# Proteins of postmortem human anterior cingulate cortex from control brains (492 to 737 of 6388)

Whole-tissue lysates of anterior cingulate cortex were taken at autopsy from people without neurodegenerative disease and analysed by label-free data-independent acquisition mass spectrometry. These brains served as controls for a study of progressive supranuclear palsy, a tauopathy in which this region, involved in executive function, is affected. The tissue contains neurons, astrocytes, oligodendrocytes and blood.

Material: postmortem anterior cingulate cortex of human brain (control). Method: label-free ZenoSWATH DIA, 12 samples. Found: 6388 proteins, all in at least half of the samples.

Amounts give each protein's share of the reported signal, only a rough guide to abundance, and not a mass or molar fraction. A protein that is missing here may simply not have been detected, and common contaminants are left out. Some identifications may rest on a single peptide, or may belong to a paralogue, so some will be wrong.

492. FHL1, Four and a half LIM domains protein 1: 380 ppm
493. PAFAH1B1, Platelet-activating factor acetylhydrolase IB subunit beta: 380 ppm
494. RNH1, Ribonuclease inhibitor: 380 ppm
495. NME1, Nucleoside diphosphate kinase A: 380 ppm
496. ARF1, ADP-ribosylation factor 1: 380 ppm
497. CAP2, Adenylyl cyclase-associated protein 2: 380 ppm
498. CADPS, Calcium-dependent secretion activator 1: 380 ppm
499. CCT5, T-complex protein 1 subunit epsilon: 380 ppm
500. PRKCG, Protein kinase C gamma type: 380 ppm
501. ARPC1A, Actin-related protein 2/3 complex subunit 1A: 380 ppm
502. H2AC4/H2AC11/H2AC7/…, Histone H2A type 1-B/E: 380 ppm
503. FLOT1, Flotillin-1: 370 ppm
504. CCT6A, T-complex protein 1 subunit zeta: 370 ppm
505. PRNP, Major prion protein: 370 ppm
506. GNG2, Guanine nucleotide-binding protein G(I)/G(S)/G(O) subunit gamma-2: 370 ppm
507. ATP2A2, Sarcoplasmic/endoplasmic reticulum calcium ATPase 2: 370 ppm
508. NCL, Nucleolin: 370 ppm
509. CAMK2D, Calcium/calmodulin-dependent protein kinase type II subunit delta: 370 ppm
510. IMPA1, Inositol monophosphatase 1: 370 ppm
511. AK5, Adenylate kinase isoenzyme 5: 360 ppm
512. KBTBD11, Kelch repeat and BTB domain-containing protein 11: 360 ppm
513. RPL7, Large ribosomal subunit protein uL30: 360 ppm
514. PTGDS, Prostaglandin-H2 D-isomerase: 360 ppm
515. GPD1L, Glycerol-3-phosphate dehydrogenase 1-like protein: 360 ppm
516. HSPA4, Heat shock 70 kDa protein 4: 360 ppm
517. CNTNAP1, Contactin-associated protein 1: 360 ppm
518. SYNJ1, Synaptojanin-1: 360 ppm
519. AHCY, Adenosylhomocysteinase: 360 ppm
520. SLC12A5, Solute carrier family 12 member 5: 360 ppm
521. VAPA, Vesicle-associated membrane protein-associated protein A: 360 ppm
522. PAFAH1B2, Platelet-activating factor acetylhydrolase IB subunit alpha2: 360 ppm
523. NIT1, Deaminated glutathione amidase: 360 ppm
524. GRHPR, Glyoxylate reductase/hydroxypyruvate reductase: 350 ppm
525. ATP6V1D, V-type proton ATPase subunit D: 350 ppm
526. PHF24, PHD finger protein 24: 350 ppm
527. CAMKV, CaM kinase-like vesicle-associated protein: 350 ppm
528. SFXN3, Sideroflexin-3: 350 ppm
529. CADM4, Cell adhesion molecule 4: 350 ppm
530. APMAP, Adipocyte plasma membrane-associated protein: 350 ppm
531. UGP2, UTP--glucose-1-phosphate uridylyltransferase: 350 ppm
532. HADHA, Trifunctional enzyme subunit alpha, mitochondrial: 350 ppm
533. ACAA2, 3-ketoacyl-CoA thiolase, mitochondrial: 350 ppm
534. MAP2K2, Dual specificity mitogen-activated protein kinase kinase 2: 350 ppm
535. CALB2, Calretinin: 350 ppm
536. AUH, Methylglutaconyl-CoA hydratase, mitochondrial: 350 ppm
537. CCT3, T-complex protein 1 subunit gamma: 350 ppm
538. NDUFS3, NADH dehydrogenase [ubiquinone] iron-sulfur protein 3, mitochondrial: 350 ppm
539. FAM162A, Protein FAM162A: 340 ppm
540. ARPC3, Actin-related protein 2/3 complex subunit 3: 340 ppm
541. COX7A2L, Cytochrome c oxidase subunit 7A2-like, mitochondrial: 340 ppm
542. NDUFV2, NADH dehydrogenase [ubiquinone] flavoprotein 2, mitochondrial: 340 ppm
543. TAB1, TGF-beta-activated kinase 1 and MAP3K7-binding protein 1: 340 ppm
544. AP2A2, AP-2 complex subunit alpha-2: 340 ppm
545. STIP1, Stress-induced-phosphoprotein 1: 340 ppm
546. FGB, Fibrinogen beta chain: 340 ppm
547. SNPH, Syntaphilin: 340 ppm
548. PHYHIPL, Phytanoyl-CoA hydroxylase-interacting protein-like: 340 ppm
549. AK3, GTP:AMP phosphotransferase AK3, mitochondrial: 340 ppm
550. APOE, Apolipoprotein E: 340 ppm
551. GPX4, Phospholipid hydroperoxide glutathione peroxidase GPX4: 330 ppm
552. HNRNPD, Heterogeneous nuclear ribonucleoprotein D0: 330 ppm
553. NAPA, Alpha-soluble NSF attachment protein: 330 ppm
554. HSPH1, Heat shock protein 105 kDa: 330 ppm
555. USP14, Ubiquitin carboxyl-terminal hydrolase 14: 330 ppm
556. BIN1, Myc box-dependent-interacting protein 1: 330 ppm
557. CTNNB1, Catenin beta-1: 330 ppm
558. EHD3, EH domain-containing protein 3: 330 ppm
559. CALR, Calreticulin: 320 ppm
560. SARS1, Serine--tRNA ligase, cytoplasmic: 320 ppm
561. PTPA, Serine/threonine-protein phosphatase 2A activator: 320 ppm
562. CACNA2D1, Voltage-dependent calcium channel subunit alpha-2/delta-1: 320 ppm
563. PRPS1, Ribose-phosphate pyrophosphokinase 1: 320 ppm
564. NIPSNAP1, Protein NipSnap homolog 1: 320 ppm
565. GABARAPL2, Gamma-aminobutyric acid receptor-associated protein-like 2: 320 ppm
566. VPS29, Vacuolar protein sorting-associated protein 29: 320 ppm
567. BAG6, Large proline-rich protein BAG6: 320 ppm
568. ICAM5, Intercellular adhesion molecule 5: 320 ppm
569. ANXA7, Annexin A7: 320 ppm
570. PAFAH1B3, Platelet-activating factor acetylhydrolase IB subunit alpha1: 320 ppm
571. SKP1, S-phase kinase-associated protein 1: 310 ppm
572. NCKAP1, Nck-associated protein 1: 310 ppm
573. PSMA1, Proteasome subunit alpha type-1: 310 ppm
574. VPS11, Vacuolar protein sorting-associated protein 11 homolog: 310 ppm
575. PLLP, Plasmolipin: 310 ppm
576. ETFB, Electron transfer flavoprotein subunit beta: 310 ppm
577. ADD3, Gamma-adducin: 310 ppm
578. KCTD12, BTB/POZ domain-containing protein KCTD12: 310 ppm
579. GLOD4, Glyoxalase domain-containing protein 4: 310 ppm
580. COTL1, Coactosin-like protein: 310 ppm
581. NDUFS7, NADH dehydrogenase [ubiquinone] iron-sulfur protein 7, mitochondrial: 310 ppm
582. MYADM, Myeloid-associated differentiation marker: 310 ppm
583. PGM2L1, Glucose 1,6-bisphosphate synthase: 310 ppm
584. UBE2D2, Ubiquitin-conjugating enzyme E2 D2: 310 ppm
585. ALDH4A1, Delta-1-pyrroline-5-carboxylate dehydrogenase, mitochondrial: 310 ppm
586. FLOT2, Flotillin-2: 310 ppm
587. TF, Serotransferrin: 310 ppm
588. WBP2, WW domain-binding protein 2: 310 ppm
589. PPIB, Peptidyl-prolyl cis-trans isomerase B: 310 ppm
590. RACK1, Small ribosomal subunit protein RACK1: 310 ppm
591. CTBP1, C-terminal-binding protein 1: 310 ppm
592. DECR1, 2,4-dienoyl-CoA reductase [(3E)-enoyl-CoA-producing], mitochondrial: 310 ppm
593. GET3, ATPase GET3: 300 ppm
594. RPL7A, Large ribosomal subunit protein eL8: 300 ppm
595. GNG3, Guanine nucleotide-binding protein G(I)/G(S)/G(O) subunit gamma-3: 300 ppm
596. MAP2K1, Dual specificity mitogen-activated protein kinase kinase 1: 300 ppm
597. MYH10, Myosin-10: 300 ppm
598. ATP5ME, ATP synthase F(0) complex subunit e, mitochondrial: 300 ppm
599. SEPTIN6, Septin-6: 300 ppm
600. AGPAT5, 1-acyl-sn-glycerol-3-phosphate acyltransferase epsilon: 300 ppm
601. RPS3, Small ribosomal subunit protein uS3: 300 ppm
602. PPP3CB, Serine/threonine-protein phosphatase 2B catalytic subunit beta isoform: 300 ppm
603. RPS9, Small ribosomal subunit protein uS4: 300 ppm
604. SLC44A2, Choline transporter-like protein 2: 300 ppm
605. PPP2R2A, Serine/threonine-protein phosphatase 2A 55 kDa regulatory subunit B alpha isoform: 300 ppm
606. GNAS, Guanine nucleotide-binding protein G(s) subunit alpha isoforms XLas: 300 ppm
607. IGHA1, Immunoglobulin heavy constant alpha 1: 300 ppm
608. IDH3G, Isocitrate dehydrogenase [NAD] subunit gamma, mitochondrial: 300 ppm
609. OPA1, Dynamin-like GTPase OPA1, mitochondrial: 300 ppm
610. P4HB, Protein disulfide-isomerase: 300 ppm
611. HSPA2, Heat shock-related 70 kDa protein 2: 300 ppm
612. HSD17B10, 3-hydroxyacyl-CoA dehydrogenase type-2: 300 ppm
613. SH3GLB2, Endophilin-B2: 300 ppm
614. ME1, NADP-dependent malic enzyme: 290 ppm
615. CSRP3, Cysteine and glycine-rich protein 3: 290 ppm
616. HADH, Hydroxyacyl-coenzyme A dehydrogenase, mitochondrial: 290 ppm
617. AARS1, Alanine--tRNA ligase, cytoplasmic: 290 ppm
618. CCT2, T-complex protein 1 subunit beta: 290 ppm
619. ACAT2, Acetyl-CoA acetyltransferase, cytosolic: 290 ppm
620. RAB18, Ras-related protein Rab-18: 290 ppm
621. GNAZ, Guanine nucleotide-binding protein G(z) subunit alpha: 290 ppm
622. CDK5, Cyclin-dependent kinase 5: 290 ppm
623. RPH3A, Rabphilin-3A: 290 ppm
624. PPP1R7, Protein phosphatase 1 regulatory subunit 7: 290 ppm
625. GSTM2, Glutathione S-transferase Mu 2: 290 ppm
626. CTNNA2, Catenin alpha-2: 290 ppm
627. AHNAK, Neuroblast differentiation-associated protein AHNAK: 290 ppm
628. ACTR3, Actin-related protein 3: 290 ppm
629. GSR, Glutathione reductase, mitochondrial: 290 ppm
630. ALDH1L1, Cytosolic 10-formyltetrahydrofolate dehydrogenase: 290 ppm
631. MACROH2A1, Core histone macro-H2A.1: 290 ppm
632. PIN1, Peptidyl-prolyl cis-trans isomerase NIMA-interacting 1: 290 ppm
633. TUBB2B, Tubulin beta-2B chain: 290 ppm
634. TAGLN3, Transgelin-3: 280 ppm
635. HNRNPR, Heterogeneous nuclear ribonucleoprotein R: 280 ppm
636. PRXL2A, Peroxiredoxin-like 2A: 280 ppm
637. CD200, OX-2 membrane glycoprotein: 280 ppm
638. BDH1, D-beta-hydroxybutyrate dehydrogenase, mitochondrial: 280 ppm
639. COX7A2, Cytochrome c oxidase subunit 7A2, mitochondrial: 280 ppm
640. MAPK10, Mitogen-activated protein kinase 10: 280 ppm
641. RPSA, Small ribosomal subunit protein uS2: 280 ppm
642. FLNA, Filamin-A: 280 ppm
643. DYNC1I1, Cytoplasmic dynein 1 intermediate chain 1: 280 ppm
644. RIDA, 2-iminobutanoate/2-iminopropanoate deaminase: 280 ppm
645. TLN1, Talin-1: 280 ppm
646. DCLK1, Serine/threonine-protein kinase DCLK1: 280 ppm
647. LMNA, Prelamin-A/C: 280 ppm
648. GLO1, Lactoylglutathione lyase: 280 ppm
649. DNAJB2, DnaJ homolog subfamily B member 2: 280 ppm
650. PCDH9, Protocadherin-9: 280 ppm
651. RUFY3, Protein RUFY3: 280 ppm
652. CCT7, T-complex protein 1 subunit eta: 280 ppm
653. NCAM2, Neural cell adhesion molecule 2: 280 ppm
654. NAP1L4, Nucleosome assembly protein 1-like 4: 280 ppm
655. PFKL, ATP-dependent 6-phosphofructokinase, liver type: 280 ppm
656. DNAJC6, Auxilin: 270 ppm
657. LRRC47, Leucine-rich repeat-containing protein 47: 270 ppm
658. NDUFA6, NADH dehydrogenase [ubiquinone] 1 alpha subcomplex subunit 6: 270 ppm
659. GSS, Glutathione synthetase: 270 ppm
660. PSMA7, Proteasome subunit alpha type-7: 270 ppm
661. ROCK2, Rho-associated protein kinase 2: 270 ppm
662. LETM1, Mitochondrial proton/calcium exchanger protein: 270 ppm
663. PDHX, Pyruvate dehydrogenase protein X component, mitochondrial: 270 ppm
664. GPD2, Glycerol-3-phosphate dehydrogenase, mitochondrial: 270 ppm
665. PADI2, Protein-arginine deiminase type-2: 270 ppm
666. TBCB, Tubulin-folding cofactor B: 270 ppm
667. HNRNPC, Heterogeneous nuclear ribonucleoproteins C1/C2: 270 ppm
668. BSN, Protein bassoon: 270 ppm
669. PCYOX1, Prenylcysteine oxidase 1: 270 ppm
670. PPT1, Palmitoyl-protein thioesterase 1: 270 ppm
671. AK4, Adenylate kinase 4, mitochondrial: 270 ppm
672. ABHD10, Palmitoyl-protein thioesterase ABHD10, mitochondrial: 270 ppm
673. COL4A2, Collagen alpha-2(IV) chain: 270 ppm
674. CRYZ, Quinone oxidoreductase: 270 ppm
675. ABI2, Abl interactor 2: 270 ppm
676. SPTBN2, Spectrin beta chain, non-erythrocytic 2: 260 ppm
677. ATP6AP2, Renin receptor: 260 ppm
678. RPL4, Large ribosomal subunit protein uL4: 260 ppm
679. ESD, S-formylglutathione hydrolase: 260 ppm
680. NPTX1, Neuronal pentraxin-1: 260 ppm
681. RPL10A, Large ribosomal subunit protein uL1: 260 ppm
682. MYO5A, Unconventional myosin-Va: 260 ppm
683. UBE2V1, Ubiquitin-conjugating enzyme E2 variant 1: 260 ppm
684. PTPN23, Tyrosine-protein phosphatase non-receptor type 23: 260 ppm
685. ENOPH1, Enolase-phosphatase E1: 260 ppm
686. NECAP1, Adaptin ear-binding coat-associated protein 1: 250 ppm
687. SH3GL3, Endophilin-A3: 250 ppm
688. CADM1, Cell adhesion molecule 1: 250 ppm
689. SH3BP1, SH3 domain-binding protein 1: 250 ppm
690. SYNGAP1, Ras/Rap GTPase-activating protein SynGAP: 250 ppm
691. DLG2, Disks large homolog 2: 250 ppm
692. NDUFC2, NADH dehydrogenase [ubiquinone] 1 subunit C2: 250 ppm
693. CCT6B, T-complex protein 1 subunit zeta-2: 250 ppm, seen in 10 of 12
694. DGLUCY, D-glutamate cyclase, mitochondrial: 250 ppm
695. KIF21A, Kinesin-like protein KIF21A: 250 ppm
696. ACTR2, Actin-related protein 2: 250 ppm
697. SYN3, Synapsin-3: 250 ppm
698. RPL6, Large ribosomal subunit protein eL6: 250 ppm
699. SLC4A4, Electrogenic sodium bicarbonate cotransporter 1: 250 ppm
700. RPS15A, Small ribosomal subunit protein uS8: 250 ppm
701. DYNC1LI2, Cytoplasmic dynein 1 light intermediate chain 2: 250 ppm
702. PRKAR2A, cAMP-dependent protein kinase type II-alpha regulatory subunit: 250 ppm
703. HDHD2, Haloacid dehalogenase-like hydrolase domain-containing protein 2: 250 ppm
704. MSN, Moesin: 250 ppm
705. SCCPDH, Saccharopine dehydrogenase-like oxidoreductase: 250 ppm
706. PSMA4, Proteasome subunit alpha type-4: 240 ppm
707. PIP5K1C, Phosphatidylinositol 4-phosphate 5-kinase type-1 gamma: 240 ppm
708. PPP1CA, Serine/threonine-protein phosphatase PP1-alpha catalytic subunit: 240 ppm
709. SIRPB1, Signal-regulatory protein beta-1: 240 ppm, seen in 9 of 12
710. PLCB1, 1-phosphatidylinositol 4,5-bisphosphate phosphodiesterase beta-1: 240 ppm
711. ARL8B, ADP-ribosylation factor-like protein 8B: 240 ppm
712. CACYBP, Calcyclin-binding protein: 240 ppm
713. SLC6A17, Sodium-dependent neutral amino acid transporter SLC6A17: 240 ppm
714. TMEM65, Transmembrane protein 65: 240 ppm
715. KPNB1, Importin subunit beta-1: 240 ppm
716. LRPPRC, Leucine-rich PPR motif-containing protein, mitochondrial: 240 ppm
717. LMNB2, Lamin-B2: 240 ppm
718. FAHD1, Oxaloacetate tautomerase FAHD1, mitochondrial: 240 ppm
719. MAPT, Microtubule-associated protein tau: 240 ppm
720. TTYH1, Protein tweety homolog 1: 240 ppm
721. MYH9, Myosin-9: 240 ppm
722. IQSEC1, IQ motif and SEC7 domain-containing protein 1: 230 ppm
723. HAS1, Hyaluronan synthase 1: 230 ppm
724. ECH1, Delta(3,5)-Delta(2,4)-dienoyl-CoA isomerase, mitochondrial: 230 ppm
725. ELAVL4, ELAV-like protein 4: 230 ppm
726. ETFA, Electron transfer flavoprotein subunit alpha, mitochondrial: 230 ppm
727. NDUFB4, NADH dehydrogenase [ubiquinone] 1 beta subcomplex subunit 4: 230 ppm
728. GAP43, Neuromodulin: 230 ppm
729. MAT2B, Methionine adenosyltransferase 2 subunit beta: 230 ppm
730. EPDR1, Mammalian ependymin-related protein 1: 230 ppm
731. NDRG3, Protein NDRG3: 230 ppm
732. ARHGAP1, Rho GTPase-activating protein 1: 230 ppm
733. NUDT3, Diphosphoinositol polyphosphate phosphohydrolase 1: 230 ppm
734. ATP8A1, Phospholipid-transporting ATPase IA: 230 ppm
735. APOO, MICOS complex subunit MIC26: 230 ppm
736. FKBP1A, Peptidyl-prolyl cis-trans isomerase FKBP1A: 230 ppm
737. RPL9, Large ribosomal subunit protein uL6: 230 ppm